P2RX7, P2X purinoceptor 7 in Homo sapiens

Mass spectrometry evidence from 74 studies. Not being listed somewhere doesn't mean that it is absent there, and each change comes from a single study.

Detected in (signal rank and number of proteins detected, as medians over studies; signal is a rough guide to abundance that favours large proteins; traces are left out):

UPMM2 cells; #250 of 3000 (1 study)
UPMM3 cells; #280 of 3200 (1 study)
MEL202 R625G-DEG cells; #1100 of 7900 (1 study)
brainstem; #900 of 4000 (1 study)
iris; #760 of 2800 (1 study)
medulla oblongata; #1000 of 2900 (1 study)
substantia nigra; #1600 of 5000 (2 studies, 1200 to 1900)
white matter; #1200 of 3100 (4 studies, 580 to 2100)
bronchoalveolar lavage fluid; #1500 of 4600 (1 study)
cerebral cortex; #1800 of 5500 (4 studies, 1200 to 2400)
CA1 region of hippocampus; #1800 of 5300 (1 study)
circulating osteoprogenitor cells; #1400 of 2900 (1 study)
RPMI-8226 cells; #2000 of 6200 (2 studies, 1800 to 2300)
entorhinal cortex; #1800 of 4800 (1 study)
monocyte-derived macrophages; #1900 of 5000 (6 studies, 850 to 2800)
92-1 cells; #1500 of 2900 (1 study)
hippocampus; #1800 of 4200 (3 studies, 1500 to 2500)
trigeminal ganglion; #1300 of 2300 (1 study)
olfactory bulb; #1600 of 3300 (1 study)
pleura; #2200 of 5500 (1 study)
OMM2.5 cells; #1800 of 3400 (1 study)
frontal cortex; #2400 of 5500 (2 studies, 1400 to 3300)
premotor cortex; #2000 of 3700 (1 study)
temporal cortex; #2300 of 4800 (2 studies, 2100 to 2500)
brain; #2300 of 4700 (5 studies, 370 to 3100)
prefrontal cortex; #3200 of 8500 (1 study)
sensorimotor cortex; #2000 of 3200 (1 study)
WM239A cells; #2900 of 7200 (1 study)
cerebellum; #2200 of 3800 (1 study)
microglia; #3100 of 7200 (1 study)
perirhinal cortex; #2600 of 4900 (1 study)
middle temporal gyrus; #2100 of 3200 (1 study)
AMO-1 cells; #2700 of 5300 (1 study)
occipital cortex; #2300 of 3800 (1 study)
intermediate monocytes; #2500 of 4100 (1 study)
high-grade glioma; #2700 of 4600 (1 study)
parietal cortex; #2500 of 3700 (1 study)
glioblastoma; #3400 of 6400 (3 studies, 2100 to 6300)
thoracic aorta; #3600 of 6800 (1 study)
RC-K8 cells; #3900 of 7800 (1 study)
skin; #3300 of 5200 (1 study)
SK-MEL-2 cells; #4400 of 8000 (1 study)
THP-1 cells; #4100 of 6400 (1 study)
SK-MEL-28 cells; #5600 of 11000 (1 study)
MV4-11 cells; #5000 of 7400 (1 study)
MM.1S cells; #5400 of 8300 (1 study)
melanoma; #5100 of 7300 (1 study)
head and neck squamous cell carcinoma tumor; #5800 of 9200 (1 study)
CD4+ T cells; #5300 of 7700 (1 study)

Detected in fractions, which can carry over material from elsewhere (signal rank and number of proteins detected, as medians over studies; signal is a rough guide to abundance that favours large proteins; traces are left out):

RPMI 8226 cells, cell surface; #48 of 2900 (2 studies, 38 to 57)
myeloma cell lines, cell surface; #46 of 850 (1 study)
TOM-1 cells, cell surface; #180 of 2300 (1 study)
plasma cells, cell surface; #370 of 3500 (1 study)
B-ALL cell lines, cell surface; #170 of 750 (1 study)
metastatic melanoma tissue, extracellular vesicles; #500 of 6000 (1 study)
AMO-1 cells, cell surface; #350 of 2600 (3 studies, 90 to 470)
SUP-B15 cells, cell surface; #330 of 2300 (1 study)
spinal cord, synaptoneurosomes; #550 of 5500 (1 study)
angular gyrus, sarkosyl-insoluble fraction; #750 of 7500 (1 study)
BEL-1 cells, cell surface; #480 of 2300 (1 study)
MM.1S cells, cell surface; #630 of 2900 (1 study)
white matter, extracellular vesicles; #730 of 3500 (1 study)
SEM cells, cell surface; #650 of 2400 (1 study)
brain white matter, myelin; #940 of 4600 (1 study)

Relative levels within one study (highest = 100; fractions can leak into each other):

TOM-1 cells cell surface 100, SUP-B15 cells cell surface 50, BEL-1 cells cell surface 23, SEM cells cell surface 21, down to KOPN-8 cells cell surface 1
COG-LL-355h cells 100, NALL-1 cells 63, MHH-CALL-2 cells 63, ALL-SIL cells 63, down to MOLT-14 cells 20

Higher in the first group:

cultured human brain endothelial cells | interferon gamma vs untreated | quantified only in Brain IFNγ (n=3)
cultured human cardiac endothelial cells | interferon gamma vs untreated | quantified only in Cardiac IFNγ (n=3)
macrophages differentiated from human induced pluripotent stem cells | IFNγ plus LPS (48 h) vs untreated | 2.3x (n=3)
macrophages differentiated from human induced pluripotent stem cells | IFNγ plus LPS vs IL-4 (48 h) | 3.1x (n=3)
cultured human lung endothelial cells | interferon gamma vs untreated | quantified only in Lung IFNγ (n=3)
PMA-differentiated human THP-1 macrophages | M1-like polarization (IFN-gamma + LPS) vs M0 macrophages | 2.5x (n=3)

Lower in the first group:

frontal cortex tissue homogenates from human donors | cerebral amyloid angiopathy vs non-demented controls (Braak 0-3) | 3.7x (n=5)
primary human monocyte-derived macrophages differentiated in vitro from blood CD14+ monocytes | M2a (M-CSF, then IL-4 and IL-13) vs M1 (GM-CSF, then LPS and IFN-γ) | quantified only in M1 (n=4)
human monocyte-derived macrophages | metformin vs no metformin, both with IFN-gamma | 1.8x (n=8)
PMA-differentiated human THP-1 macrophages stimulated with LPS and IFNγ for 3 h | 2-bromopalmitate vs DMSO vehicle | 1.7x (n=3)
PMA-differentiated human THP-1 macrophages | fucoidan (50 µg/ml) vs no fucoidan, both M1-like polarized | 1.5x (n=3)

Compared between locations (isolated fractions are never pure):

Homo sapiens CD4+ T cells | membrane/organelle fraction vs cytosol, resting cells | 2x higher (n=3)
cortical brain tissue of healthy adult humans | isolated cerebral vessels vs bulk cortical tissue | 5.4x lower (n=4)
laser-microdissected formalin-fixed post-mortem human brain tissue | white matter vs cortex in control brain | 3.4x higher (n=3)

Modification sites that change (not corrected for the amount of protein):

S390 phosphorylation (Q99572): primary human monocyte-derived macrophages differentiated in vitro from blood CD14+ monocytes | M2a (M-CSF, then IL-4 and IL-13) vs M1 (GM-CSF, then LPS and IFN-γ) | 3.1x lower (n=4)